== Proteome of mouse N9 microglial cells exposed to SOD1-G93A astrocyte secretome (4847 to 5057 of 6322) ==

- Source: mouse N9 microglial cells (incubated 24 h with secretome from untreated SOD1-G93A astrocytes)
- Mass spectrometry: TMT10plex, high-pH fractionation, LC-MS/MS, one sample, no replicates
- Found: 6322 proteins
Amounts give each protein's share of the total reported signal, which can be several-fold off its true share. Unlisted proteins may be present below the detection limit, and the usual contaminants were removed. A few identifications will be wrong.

Rank,Gene,Protein,Amount (ppm)
4847,Golga7,Golgin subfamily A member 7,30
4848,Capn5,Calpain-5,30
4849,Tex264,Testis-expressed protein 264 homolog,30
4850,Telo2,Telomere length regulation protein TEL2 homolog,30
4851,CLN5,Ceroid-lipofuscinosis neuronal protein 5 homolog,30
4852,CIZ1,"CDKN1A interacting zinc finger protein 1, isoform CRA_d",29
4853,Gstm4,Glutathione S-transferase Mu 4,29
4854,Rnf31,E3 ubiquitin-protein ligase RNF31,29
4855,Edf1,Endothelial differentiation-related factor 1,29
4856,Zbtb17,Zinc finger and BTB domain-containing protein 17,29
4857,Mrpl23,Large ribosomal subunit protein uL23m,29
4858,Sephs2,"Selenide, water dikinase 2",29
4859,Capn7,Calpain-7,29
4860,Ppp2r5b,Serine/threonine-protein phosphatase 2A 56 kDa regulatory subunit beta isoform,29
4861,Atp5mg,"ATP synthase F(0) complex subunit g, mitochondrial",29
4862,DROSHA,Ribonuclease 3,29
4863,Snx16,Sorting nexin-16,29
4864,CCDC127,Coiled-coil domain-containing protein 127,29
4865,Prkg1,cGMP-dependent protein kinase 1,29
4866,Vars2,"Valine--tRNA ligase, mitochondrial",29
4867,Rer1,Protein RER1,29
4868,Msi2,RNA-binding protein Musashi homolog 2,29
4869,Asb6,Ankyrin repeat and SOCS box protein 6,29
4870,Rpap1,RNA polymerase II-associated protein 1,29
4871,Aimp2,Aminoacyl tRNA synthase complex-interacting multifunctional protein 2,29
4872,Cox20,"Cytochrome c oxidase assembly protein COX20, mitochondrial",29
4873,Stat5a,Signal transducer and activator of transcription 5A,29
4874,Cd180,CD180 antigen,29
4875,Clasrp,CLK4-associating serine/arginine rich protein,29
4876,Ammecr1l,AMMECR1-like protein,29
4877,PIGG,Protein Pigg,29
4878,AK157302,"Iron-sulfur cluster assembly 1 homolog, mitochondrial",29
4879,Bag5,BAG family molecular chaperone regulator 5,29
4880,PXDC1,PX domain-containing protein 1,29
4881,Coa3,"Cytochrome c oxidase assembly factor 3 homolog, mitochondrial",29
4882,COBLL1,Cordon-bleu protein-like 1,29
4883,Hdhd3,Haloacid dehalogenase-like hydrolase domain-containing protein 3,29
4884,Pex6,Peroxisomal ATPase PEX6,29
4885,2310057M21Rik,Protein 2310057M21Rik,29
4886,Irgq,Immunity-related GTPase family Q protein,29
4887,ELOVL1,Elongation of very long chain fatty acids protein,29
4888,RAB43,"RIKEN cDNA 1810048P08, isoform CRA_c",29
4889,Col4a1,Collagen alpha-1(IV) chain,29
4890,Zfyve26,Zinc finger FYVE domain-containing protein 26,29
4891,Nbea,Neurobeachin,29
4892,MAP4K5,Mitogen-activated protein kinase kinase kinase kinase,29
4893,Afap1l2,Actin filament-associated protein 1-like 2,28
4894,Txnl4a,Thioredoxin-like protein 4A,28
4895,Hspa12a,Heat shock 70 kDa protein 12A,28
4896,Mtcl2,Microtubule cross-linking factor 2,28
4897,FCF1,rRNA-processing protein FCF1 homolog,28
4898,ATP5D,"ATP synthase subunit delta, mitochondrial",28
4899,AP5M1,AP-5 complex subunit mu-1,28
4900,Gprasp1,G-protein coupled receptor-associated sorting protein 1,28
4901,WDR13,WD repeat domain 13,28
4902,PMS1,Postmeiotic segregation increased 1 (S. cerevisiae),28
4903,Cdk7,Cyclin-dependent kinase 7,28
4904,Map3k3,Mitogen-activated protein kinase kinase kinase 3,28
4905,TACC1,Transforming acidic coiled-coil-containing protein 1,28
4906,Arhgef18,Rho guanine nucleotide exchange factor 18,28
4907,Clstn1,Calsyntenin-1,28
4908,Ppm1h,Protein phosphatase 1H,28
4909,AHI1,Jouberin,28
4910,CDS2,Phosphatidate cytidylyltransferase 2,28
4911,Lrch1,Leucine-rich repeat and calponin homology domain-containing protein 1,28
4912,TBCC,Tubulin-specific chaperone C,28
4913,DUS1L,tRNA-dihydrouridine(16/17) synthase,28
4914,Zfp706,Zinc finger protein 706,28
4915,Glt8d1,Glycosyltransferase 8 domain-containing protein 1,28
4916,Trpc4ap,Short transient receptor potential channel 4-associated protein,28
4917,5031439G07RIK,Protein 5031439G07Rik,28
4918,PACS2,Phosphofurin acidic cluster sorting protein 2,28
4919,UBE2I,SUMO-conjugating enzyme,28
4920,TOP3A,DNA topoisomerase,28
4921,Myo19,Unconventional myosin-XIX,28
4922,Tmsb4x,Thymosin beta-4,28
4923,Pyroxd2,Pyridine nucleotide-disulfide oxidoreductase domain-containing protein 2,28
4924,MAP3K7,"Mitogen activated protein kinase kinase kinase 7, isoform CRA_a",28
4925,Fbll1,RNA 2'-O-methyltransferase FBLL1,28
4926,Syngr3,Synaptogyrin-3,28
4927,Gcc1,GRIP and coiled-coil domain-containing protein 1,28
4928,Tmx4,Thioredoxin domain containing 13,28
4929,PTPRO,Receptor-type tyrosine-protein phosphatase O,28
4930,LENG8,"Leukocyte receptor cluster (LRC) member 8, isoform CRA_a",28
4931,ZFP62,Zinc finger protein 62,28
4932,Tstd2,Thiosulfate sulfurtransferase/rhodanese-like domain-containing protein 2,28
4933,ORAI1,Calcium release-activated calcium channel 1,28
4934,Sntb1,Beta-1-syntrophin,28
4935,Tmed1,Transmembrane emp24 domain-containing protein 1,28
4936,Il1rap,Interleukin-1 receptor accessory protein,28
4937,Xiap,E3 ubiquitin-protein ligase XIAP,28
4938,Kif3c,Kinesin-like protein KIF3C,28
4939,Serpinb8,Serpin B8,28
4940,Dna2,DNA replication ATP-dependent helicase/nuclease DNA2,28
4941,AIM1,Aurora kinase B,28
4942,Ankrd40,Ankyrin repeat domain-containing protein 40,28
4943,Marcks,Myristoylated alanine-rich C-kinase substrate,28
4944,Ift56,Intraflagellar transport protein 56,28
4945,Coq3,"Ubiquinone biosynthesis O-methyltransferase, mitochondrial",27
4946,Trir,Telomerase RNA component interacting RNase,27
4947,Sephs1,"Selenide, water dikinase 1",27
4948,SARAF,Store-operated calcium entry-associated regulatory factor,27
4949,Acta2,"Actin, aortic smooth muscle",27
4950,MAGI3,"Membrane associated guanylate kinase, WW and PDZ domain containing 3, isoform CRA_a",27
4951,POLR2J,DNA-directed RNA polymerase II subunit RPB11,27
4952,Nepro,Nucleolus and neural progenitor protein,27
4953,Zdhhc5,Palmitoyltransferase ZDHHC5,27
4954,Cntf,Ciliary neurotrophic factor,27
4955,STON2,Stonin-2,27
4956,Plekhm1,Pleckstrin homology domain-containing family M member 1,27
4957,Znf207,BUB3-interacting and GLEBS motif-containing protein ZNF207,27
4958,Dcaf6,DDB1- and CUL4-associated factor 6,27
4959,NOP16,Nucleolar protein 16,27
4960,Gadd45gip1,Large ribosomal subunit protein mL64,27
4961,Mrpl30,Large ribosomal subunit protein uL30m,27
4962,RAC1,RAS-related C3 botulinum substrate 1,27
4963,Rnf14,E3 ubiquitin-protein ligase RNF14,27
4964,DYRK1A,Dual-specificity tyrosine-phosphorylation-regulated kinase 1A,27
4965,Tcf25,Ribosome quality control complex subunit TCF25,27
4966,Lrsam1,E3 ubiquitin-protein ligase LRSAM1,27
4967,Wwox,WW domain-containing oxidoreductase,27
4968,Mcm3ap,Germinal-center associated nuclear protein,27
4969,Rpusd3,Mitochondrial mRNA pseudouridine synthase Rpusd3,27
4970,Twsg1,Twisted gastrulation protein homolog 1,27
4971,MTHFSD,Methenyltetrahydrofolate synthase domain-containing protein,27
4972,COL4A2,Collagen alpha-2(IV) chain,27
4973,Pard6b,Partitioning defective 6 homolog beta,27
4974,Zdhhc13,Palmitoyltransferase ZDHHC13,27
4975,Plau,Urokinase-type plasminogen activator,27
4976,PLEKHA5,Protein Plekha5,27
4977,Sfswap,"Splicing factor, suppressor of white-apricot homolog",27
4978,ARL3,ADP-ribosylation factor-like protein 3,27
4979,Gnpnat1,Glucosamine 6-phosphate N-acetyltransferase,27
4980,Mrpl14,Large ribosomal subunit protein uL14m,27
4981,Rnf185,E3 ubiquitin-protein ligase RNF185,27
4982,ACTR6,Actin-related protein 6,27
4983,9530068E07Rik,Protein 9530068E07Rik,27
4984,SYNJ2,Synaptojanin-2,27
4985,TTC13,Protein Ttc13,27
4986,Slc38a10,Solute carrier family 38 member 10,27
4987,Casc3,Protein CASC3,27
4988,Plxna4,Plexin-A4,27
4989,TLE3,Transducin-like enhancer protein 3,27
4990,SEP15,15 kDa selenoprotein,26
4991,Nagpa,N-acetylglucosamine-1-phosphodiester alpha-N-acetylglucosaminidase,26
4992,Mtrf1l,"Peptide chain release factor 1-like, mitochondrial",26
4993,Rtkn,Rhotekin,26
4994,MRPL10,"39S ribosomal protein L10, mitochondrial",26
4995,Shroom2,Protein Shroom2,26
4996,Nsun6,tRNA (cytosine(72)-C(5))-methyltransferase NSUN6,26
4997,Ube2f,NEDD8-conjugating enzyme UBE2F,26
4998,Rin1,Ras and Rab interactor 1,26
4999,Ddrgk1,DDRGK domain-containing protein 1,26
5000,Ddx59,Probable ATP-dependent RNA helicase DDX59,26
5001,TTC28,Tetratricopeptide repeat protein 28,26
5002,Cdkn2a,Cyclin-dependent kinase inhibitor 2A,26
5003,Eral1,"GTPase Era, mitochondrial",26
5004,Wwp1,NEDD4-like E3 ubiquitin-protein ligase WWP1,26
5005,Asf1a,Histone chaperone ASF1A,26
5006,Nid1,Nidogen-1,26
5007,DCLK2,Serine/threonine-protein kinase DCLK2,26
5008,PDE5A,Phosphodiesterase,26
5009,Ggta1,"N-acetyllactosaminide alpha-1,3-galactosyltransferase",26
5010,NCOR2,Nuclear receptor corepressor 2,26
5011,TRIM2,Tripartite motif-containing protein 2,26
5012,Appbp2,Amyloid protein-binding protein 2,26
5013,Rere,Arginine-glutamic acid dipeptide repeats protein,26
5014,SEC22A,SEC22 vesicle trafficking protein homologe A (S. cerevisiae),26
5015,Epha2,Ephrin type-A receptor 2,26
5016,Itm2b,Integral membrane protein 2B,26
5017,Psmg2,Proteasome assembly chaperone 2,26
5018,Ago1,Protein argonaute-1,26
5019,CCNC,Cyclin-C,26
5020,CD276,CD276 antigen,26
5021,Haghl,Hydroxyacylglutathione hydrolase-like protein,26
5022,LLPH,Protein LLP homolog,26
5023,Smc6,Structural maintenance of chromosomes protein 6,26
5024,PAM,Peptidyl-glycine alpha-amidating monooxygenase,26
5025,Stam,Signal transducing adapter molecule 1,26
5026,METTL17,"Methyltransferase-like protein 17, mitochondrial",26
5027,ATP6V1G1,"ATPase, H+ transporting, lysosomal V1 subunit G1",26
5028,TBP,TATA-box-binding protein,26
5029,Kcmf1,E3 ubiquitin-protein ligase KCMF1,26
5030,SLC44A1,Choline transporter-like protein 1,26
5031,Slc6a11,Sodium- and chloride-dependent GABA transporter 3,26
5032,Wdr53,WD repeat-containing protein 53,26
5033,Fam118b,Protein FAM118B,26
5034,Tspan14,Tetraspanin-14,26
5035,PRMT9,Putative protein arginine N-methyltransferase 9,26
5036,Numbl,Numb-like protein,26
5037,LGALS8,Galectin,25
5038,Phf19,PHD finger protein 19,25
5039,Map2k5,Dual specificity mitogen-activated protein kinase kinase 5,25
5040,SLC25A44,"RIKEN cDNA B430110G05, isoform CRA_c",25
5041,Timm13,Mitochondrial import inner membrane translocase subunit Tim13,25
5042,Ece1,Endothelin-converting enzyme 1,25
5043,Limd1,LIM domain-containing protein 1,25
5044,OTUD4,OTU domain-containing protein 4,25
5045,Cyp26b1,Cytochrome P450 26B1,25
5046,Avil,Advillin,25
5047,Ap5z1,AP-5 complex subunit zeta-1,25
5048,Cdk12,Cyclin-dependent kinase 12,25
5049,Timeless,Protein timeless homolog,25
5050,NDRG3,Protein NDRG3,25
5051,LRWD1,Leucine-rich repeat and WD repeat-containing protein 1,25
5052,KPTN,Kaptin,25
5053,Dhtkd1,2-oxoadipate dehydrogenase complex component E1,25
5054,CBLL1,E3 ubiquitin-protein ligase Hakai,25
5055,Adat1,tRNA-specific adenosine deaminase 1,25
5056,RAB30,"RAB30, member RAS oncogene family, isoform CRA_a",25
5057,Gtf2a1,Transcription initiation factor IIA subunit 1,25